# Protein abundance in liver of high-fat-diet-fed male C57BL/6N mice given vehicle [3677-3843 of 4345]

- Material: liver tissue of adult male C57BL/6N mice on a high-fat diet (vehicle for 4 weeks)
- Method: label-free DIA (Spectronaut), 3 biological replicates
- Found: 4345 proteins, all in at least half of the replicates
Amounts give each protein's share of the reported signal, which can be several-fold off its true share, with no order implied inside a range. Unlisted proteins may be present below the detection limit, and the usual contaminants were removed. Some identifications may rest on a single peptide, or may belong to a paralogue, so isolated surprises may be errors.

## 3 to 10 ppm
{"gene": "Aamp", "accession": "J3QN89", "name": "Angio-associated migratory cell protein"}
{"gene": "Aars2", "accession": "Q14CH7", "name": "Alanine--tRNA ligase, mitochondrial"}
{"gene": "Abca1", "accession": "P41233", "name": "Phospholipid-transporting ATPase ABCA1"}
{"gene": "Abhd3", "accession": "Q91ZH7", "name": "Phospholipase ABHD3"}
{"gene": "Abi1", "accession": "Q8CBW3", "name": "Abl interactor 1"}
{"gene": "Angptl3", "accession": "Q9R182", "name": "Angiopoietin-related protein 3"}
{"gene": "Arf2", "accession": "Q8BSL7", "name": "ADP-ribosylation factor 2"}
{"gene": "Arhgef7", "accession": "Q9ES28", "name": "Rho guanine nucleotide exchange factor 7"}
{"gene": "Arih2", "accession": "Q9Z1K6", "name": "E3 ubiquitin-protein ligase ARIH2"}
{"gene": "Arvcf", "accession": "P98203", "name": "Splicing regulator ARVCF"}
{"gene": "Atp1a4", "accession": "Q9WV27", "name": "Sodium/potassium-transporting ATPase subunit alpha-4"}
{"gene": "Atp7b", "accession": "Q64446", "name": "Copper-transporting ATPase 2"}
{"gene": "Baz1b", "accession": "Q9Z277", "name": "Tyrosine-protein kinase BAZ1B"}
{"gene": "Bco2", "accession": "Q99NF1", "name": "Carotenoid-cleaving dioxygenase, mitochondrial"}
{"gene": "Birc6", "accession": "O88738", "name": "Dual E2 ubiquitin-conjugating enzyme/E3 ubiquitin-protein ligase BIRC6"}
{"gene": "Bltp3b", "accession": "A2RSJ4", "name": "Bridge-like lipid transfer protein family member 3B"}
{"gene": "C1qb", "accession": "P14106", "name": "Complement C1q subcomponent subunit B"}
{"gene": "Cars2", "accession": "Q8BYM8", "name": "Probable cysteine--tRNA ligase, mitochondrial"}
{"gene": "Ccdc127", "accession": "Q3TC33", "name": "Coiled-coil domain-containing protein 127"}
{"gene": "Ccnk", "accession": "O88874", "name": "Cyclin-K"}
{"gene": "Cdc42ep4", "accession": "Q9JM96", "name": "Cdc42 effector protein 4"}
{"gene": "Cdk6", "accession": "Q64261", "name": "Cyclin-dependent kinase 6"}
{"gene": "Cfd", "accession": "P03953", "name": "Complement factor D"}
{"gene": "Cfhr2", "accession": "Q4LDF6", "name": "Complement factor H-related 2"}
{"gene": "Cgnl1", "accession": "Q6AW69", "name": "Cingulin-like protein 1"}
{"gene": "Chmp6", "accession": "P0C0A3", "name": "Charged multivesicular body protein 6"}
{"gene": "Cnot3", "accession": "Q8K0V4", "name": "CCR4-NOT transcription complex subunit 3"}
{"gene": "Cog7", "accession": "Q3UM29", "name": "Conserved oligomeric Golgi complex subunit 7"}
{"gene": "Commd8", "accession": "Q9CZG3", "name": "COMM domain-containing protein 8"}
{"gene": "Cpsf3", "accession": "Q9QXK7", "name": "Cleavage and polyadenylation specificity factor subunit 3"}
{"gene": "Crls1", "accession": "Q80ZM8", "name": "Cardiolipin synthase (CMP-forming)"}
{"gene": "Cstf1", "accession": "Q99LC2", "name": "Cleavage stimulation factor subunit 1"}
{"gene": "Ctu2", "accession": "Q3U308", "name": "Cytoplasmic tRNA 2-thiolation protein 2"}
{"gene": "Cwc15", "accession": "Q9JHS9", "name": "Spliceosome-associated protein CWC15 homolog"}
{"gene": "Cyb5d2", "accession": "Q5SSH8", "name": "Neuferricin"}
{"gene": "Cyp2u1", "accession": "Q9CX98", "name": "Cytochrome P450 2U1"}
{"gene": "Dennd5b", "accession": "A2RSQ0", "name": "DENN domain-containing protein 5B"}
{"gene": "Dhrs13", "accession": "Q5SS80", "name": "Dehydrogenase/reductase SDR family member 13"}
{"gene": "Dis3", "accession": "Q9CSH3", "name": "Exosome complex exonuclease RRP44"}
{"gene": "Dnajb6", "accession": "O54946", "name": "DnaJ homolog subfamily B member 6"}
{"gene": "Dnajc22", "accession": "Q8CHS2", "name": "DnaJ homolog subfamily C member 22"}
{"gene": "Ear6", "accession": "Q923L7", "name": "Ear6 protein"}
{"gene": "Elovl1", "accession": "Q9JLJ5", "name": "Very long chain fatty acid elongase 1"}
{"gene": "Enpp4", "accession": "Q8BTJ4", "name": "Bis(5'-adenosyl)-triphosphatase enpp4"}
{"gene": "Esam", "accession": "Q925F2", "name": "Endothelial cell-selective adhesion molecule"}
{"gene": "Etnk1", "accession": "Q9D4V0", "name": "Ethanolamine kinase 1"}
{"gene": "Exoc8", "accession": "Q6PGF7", "name": "Exocyst complex component 8"}
{"gene": "F13b", "accession": "Q07968", "name": "Coagulation factor XIII B chain"}
{"gene": "Fbxo7", "accession": "Q3U7U3", "name": "F-box only protein 7"}
{"gene": "Fmc1", "accession": "Q9CR13", "name": "Protein FMC1 homolog"}
{"gene": "Gatad2a", "accession": "Q8CHY6", "name": "Transcriptional repressor p66 alpha"}
{"gene": "Gatb", "accession": "Q99JT1", "name": "Glutamyl-tRNA(Gln) amidotransferase subunit B, mitochondrial"}
{"gene": "Golga3", "accession": "P55937", "name": "Golgin subfamily A member 3"}
{"gene": "Golgb1", "accession": "E9PVZ8", "name": "Golgin B1"}
{"gene": "Gorasp1", "accession": "Q91X51", "name": "Golgi reassembly-stacking protein 1"}
{"gene": "Gsk3a", "accession": "Q2NL51", "name": "Glycogen synthase kinase-3 alpha"}
{"gene": "Gtf2f1", "accession": "Q3THK3", "name": "General transcription factor IIF subunit 1"}
{"gene": "Hdac2", "accession": "P70288", "name": "Histone deacetylase 2"}
{"gene": "Heatr3", "accession": "Q8BQM4", "name": "HEAT repeat-containing protein 3"}
{"gene": "Hmgn1", "accession": "P18608", "name": "Non-histone chromosomal protein HMG-14"}
{"gene": "Ifi204", "accession": "P0DOV2", "name": "Interferon-activable protein 204"}
{"gene": "Igf2r", "accession": "Q07113", "name": "Cation-independent mannose-6-phosphate receptor"}
{"gene": "Igfals", "accession": "P70389", "name": "Insulin-like growth factor-binding protein complex acid labile subunit"}
{"gene": "Igkv14-126", "accession": "P01637", "name": "Ig kappa chain V-V region T1"}
{"gene": "Iglc1", "accession": "P01843", "name": "Ig lambda-1 chain C region"}
{"gene": "Ipo4", "accession": "Q8VI75", "name": "Importin-4"}
{"gene": "Irgq", "accession": "Q8VIM9", "name": "Immunity-related GTPase family Q protein"}
{"gene": "Jak1", "accession": "P52332", "name": "Tyrosine-protein kinase JAK1"}
{"gene": "Kng2", "accession": "Q6S9I0", "name": "Kininogen 2"}
{"gene": "Ktn1", "accession": "A0A087WNW3", "name": "Kinectin 1"}
{"gene": "Lifr", "accession": "P42703", "name": "Leukemia inhibitory factor receptor"}
{"gene": "Lipt1", "accession": "Q8VCM4", "name": "Lipoyl amidotransferase LIPT1, mitochondrial"}
{"gene": "Magi1", "accession": "Q6RHR9", "name": "Membrane-associated guanylate kinase, WW and PDZ domain-containing protein 1"}
{"gene": "Magoh/Magohb", "accession": "P61327", "name": "Protein mago nashi homolog"}
{"gene": "Marchf6", "accession": "Q6ZQ89", "name": "E3 ubiquitin-protein ligase MARCHF6"}
{"gene": "Mb", "accession": "P04247", "name": "Myoglobin"}
{"gene": "Mfap1a/Mfap1b", "accession": "C0HKD8", "name": "Microfibrillar-associated protein 1A"}
{"gene": "Mpdz", "accession": "Q8VBX6", "name": "Multiple PDZ domain protein"}
{"gene": "Mtm1", "accession": "Q9Z2C5", "name": "Myotubularin"}
{"gene": "Naa25", "accession": "Q8BWZ3", "name": "N-alpha-acetyltransferase 25, NatB auxiliary subunit"}
{"gene": "Ncbp3", "accession": "Q8BZR9", "name": "Nuclear cap-binding protein subunit 3"}
{"gene": "Ndufaf6", "accession": "A2AIL4", "name": "NADH dehydrogenase (ubiquinone) complex I, assembly factor 6"}
{"gene": "Neu1", "accession": "O35657", "name": "Sialidase-1"}
{"gene": "Nmnat3", "accession": "Q99JR6", "name": "Nicotinamide/nicotinic acid mononucleotide adenylyltransferase 3"}
{"gene": "Nrn1", "accession": "Q8CFV4", "name": "Neuritin"}
{"gene": "Nudt16l1", "accession": "Q8VHN8", "name": "Tudor-interacting repair regulator protein"}
{"gene": "Nup107", "accession": "Q8BH74", "name": "Nuclear pore complex protein Nup107"}
{"gene": "Nup205", "accession": "A0A0J9YUD5", "name": "Nucleoporin 205"}
{"gene": "Nup214", "accession": "Q80U93", "name": "Nuclear pore complex protein Nup214"}
{"gene": "Nup54", "accession": "Q8BTS4", "name": "Nuclear pore complex protein Nup54"}
{"gene": "Ogn", "accession": "Q62000", "name": "Mimecan"}
{"gene": "Otulin", "accession": "Q3UCV8", "name": "Ubiquitin thioesterase otulin"}
{"gene": "P10404", "accession": "P10404", "name": "MLV-related proviral Env polyprotein"}
{"gene": "Pank2", "accession": "Q7M753", "name": "Pantothenate kinase 2, mitochondrial"}
{"gene": "Pde2a", "accession": "Q922S4", "name": "cGMP-dependent 3',5'-cyclic phosphodiesterase"}
{"gene": "Pdp2", "accession": "Q504M2", "name": "[Pyruvate dehydrogenase [acetyl-transferring]]-phosphatase 2, mitochondrial"}
{"gene": "Pik3r1", "accession": "P26450", "name": "Phosphatidylinositol 3-kinase regulatory subunit alpha"}
{"gene": "Pik3r4", "accession": "Q8VD65", "name": "Phosphoinositide 3-kinase regulatory subunit 4"}
{"gene": "Pkn2", "accession": "Q8BWW9", "name": "Serine/threonine-protein kinase N2"}
{"gene": "Plin5", "accession": "Q8BVZ1", "name": "Perilipin-5"}
{"gene": "Plvap", "accession": "Q91VC4", "name": "Plasmalemma vesicle-associated protein"}
{"gene": "Ppfibp2", "accession": "O35711", "name": "Liprin-beta-2"}
{"gene": "Ppig", "accession": "A2AR02", "name": "Peptidyl-prolyl cis-trans isomerase G"}
{"gene": "Ppp1r12a", "accession": "Q9DBR7", "name": "Protein phosphatase 1 regulatory subunit 12A"}
{"gene": "Ppp4r2", "accession": "Q0VGB7", "name": "Serine/threonine-protein phosphatase 4 regulatory subunit 2"}
{"gene": "Ppt2", "accession": "O35448", "name": "Lysosomal thioesterase PPT2"}
{"gene": "Prune1", "accession": "Q8BIW1", "name": "Exopolyphosphatase PRUNE1"}
{"gene": "Prxl2b", "accession": "Q9DB60", "name": "Prostamide/prostaglandin F synthase"}
{"gene": "Psd3", "accession": "Q2PFD7", "name": "PH and SEC7 domain-containing protein 3"}
{"gene": "Pten", "accession": "O08586", "name": "Phosphatidylinositol 3,4,5-trisphosphate 3-phosphatase and dual-specificity protein phosphatase PTEN"}
{"gene": "Pus1", "accession": "Q9WU56", "name": "Pseudouridylate synthase 1 homolog"}
{"gene": "Q80WR5", "accession": "Q80WR5", "name": "UPF0688 protein C1orf174 homolog"}
{"gene": "Rab3gap1", "accession": "Q80UJ7", "name": "Rab3 GTPase-activating protein catalytic subunit"}
{"gene": "Rabep1", "accession": "O35551", "name": "Rab GTPase-binding effector protein 1"}
{"gene": "Rabggtb", "accession": "P53612", "name": "Geranylgeranyl transferase type-2 subunit beta"}
{"gene": "Rae1", "accession": "Q8C570", "name": "mRNA export factor"}
{"gene": "Rbm15", "accession": "Q0VBL3", "name": "RNA-binding protein 15"}
{"gene": "Rbm26", "accession": "Q6NZN0", "name": "RNA-binding protein 26"}
{"gene": "Relch", "accession": "Q148V7", "name": "RAB11-binding protein RELCH"}
{"gene": "Retreg2", "accession": "Q6NS82", "name": "Reticulophagy regulator 2"}
{"gene": "Rhoc", "accession": "Q62159", "name": "Rho-related GTP-binding protein RhoC"}
{"gene": "Rilp", "accession": "Q5ND29", "name": "Rab-interacting lysosomal protein"}
{"gene": "Rnase4", "accession": "Q8C7E4", "name": "Ribonuclease 4"}
{"gene": "Rrm1", "accession": "P07742", "name": "Ribonucleoside-diphosphate reductase large subunit"}
{"gene": "Sart1", "accession": "Q9Z315", "name": "U4/U6.U5 tri-snRNP-associated protein 1"}
{"gene": "Scyl1", "accession": "Q9EQC5", "name": "N-terminal kinase-like protein"}
{"gene": "Selenok", "accession": "Q9JLJ1", "name": "Selenoprotein K"}
{"gene": "Siae", "accession": "P70665", "name": "Sialate O-acetylesterase"}
{"gene": "Slc12a6/Slc12a4", "accession": "Q924N4", "name": "Solute carrier family 12 member 6"}
{"gene": "Slc17a3", "accession": "G3UWD9", "name": ""}
{"gene": "Slc20a2", "accession": "Q80UP8", "name": "Sodium-dependent phosphate transporter 2"}
{"gene": "Slc7a6os", "accession": "Q7TPE5", "name": "Probable RNA polymerase II nuclear localization protein SLC7A6OS"}
{"gene": "Slk", "accession": "O54988", "name": "STE20-like serine/threonine-protein kinase"}
{"gene": "Sltm", "accession": "Q8CH25", "name": "SAFB-like transcription modulator"}
{"gene": "Smarce1", "accession": "O54941", "name": "SWI/SNF-related matrix-associated actin-dependent regulator of chromatin subfamily E member 1"}
{"gene": "Smpd1", "accession": "Q04519", "name": "Sphingomyelin phosphodiesterase"}
{"gene": "Spryd7", "accession": "Q3TFQ1", "name": "SPRY domain-containing protein 7"}
{"gene": "Stab1", "accession": "Q8R4Y4", "name": "Stabilin-1"}
{"gene": "Stat2", "accession": "Q9QXJ2", "name": "Signal transducer and activator of transcription"}
{"gene": "Stk38", "accession": "Q91VJ4", "name": "Serine/threonine-protein kinase 38"}
{"gene": "Sumf1", "accession": "Q8R0F3", "name": "Formylglycine-generating enzyme"}
{"gene": "Supt5h", "accession": "O55201", "name": "Transcription elongation factor SPT5"}
{"gene": "Supt6h", "accession": "Q62383", "name": "Transcription elongation factor SPT6"}
{"gene": "Svil", "accession": "Q8K4L3", "name": "Supervillin"}
{"gene": "Swap70", "accession": "Q6A028", "name": "Switch-associated protein 70"}
{"gene": "Tex2", "accession": "Q6ZPJ0", "name": "Testis-expressed protein 2"}
{"gene": "Tfb1m", "accession": "Q8JZM0", "name": "Dimethyladenosine transferase 1, mitochondrial"}
{"gene": "Thoc2", "accession": "B1AZI6", "name": "THO complex subunit 2"}
{"gene": "Timm10b", "accession": "Q9WV96", "name": "Mitochondrial import inner membrane translocase subunit Tim10 B"}
{"gene": "Tlcd2", "accession": "Q8VC26", "name": "TLC domain-containing protein 2"}
{"gene": "Tmem160", "accession": "Q9D938", "name": "Transmembrane protein 160"}
{"gene": "Toe1", "accession": "Q9D2E2", "name": "Target of EGR1 protein 1"}
{"gene": "Tox/Tox3/Tox4", "accession": "Q66JW3", "name": "Thymocyte selection-associated high mobility group box protein TOX"}
{"gene": "Tut7", "accession": "Q5BLK4", "name": "Terminal uridylyltransferase 7"}
{"gene": "Ubxn6", "accession": "Q99PL6", "name": "UBX domain-containing protein 6"}
{"gene": "Ubxn7", "accession": "G5E8R8", "name": "UBX domain-containing protein 7"}
{"gene": "Use1", "accession": "Q9CQ56", "name": "Vesicle transport protein USE1"}
{"gene": "Vav2", "accession": "Q60992", "name": "Guanine nucleotide exchange factor VAV2"}
{"gene": "Vps33a", "accession": "Q9D2N9", "name": "Vacuolar protein sorting-associated protein 33A"}
{"gene": "Vps35l", "accession": "Q8BWQ6", "name": "VPS35 endosomal protein-sorting factor-like"}
{"gene": "Vsig4", "accession": "F6TUL9", "name": "V-set and immunoglobulin domain containing 4"}
{"gene": "Washc1", "accession": "Q8VDD8", "name": "WASH complex subunit 1"}
{"gene": "Wdr26", "accession": "Q8C6G8", "name": "WD repeat-containing protein 26"}
{"gene": "Wdr48", "accession": "Q8BH57", "name": "WD repeat-containing protein 48"}
{"gene": "Zbtb20", "accession": "Q8K0L9", "name": "Zinc finger and BTB domain-containing protein 20"}
{"gene": "Zfand2b", "accession": "Q91X58", "name": "AN1-type zinc finger protein 2B"}
{"gene": "Zfr", "accession": "O88532", "name": "Zinc finger RNA-binding protein"}